# Chlorocebus sabaeus A0A0D9RHG5 (Family with sequence similarity 98 member A)

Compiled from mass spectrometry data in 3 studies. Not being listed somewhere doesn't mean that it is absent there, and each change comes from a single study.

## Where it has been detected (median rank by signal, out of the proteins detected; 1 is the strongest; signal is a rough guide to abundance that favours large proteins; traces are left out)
Vero E6 cells (Chlorocebus sabaeus with Severe acute respiratory syndrome coronavirus 2)  no. 1100 of 5200 (2 studies, 630 to 1600)
Vero E6 cells  no. 1300 of 5100 (2 studies, 1000 to 1600)
COS-7 cells  no. 2000 of 7900 (1 study)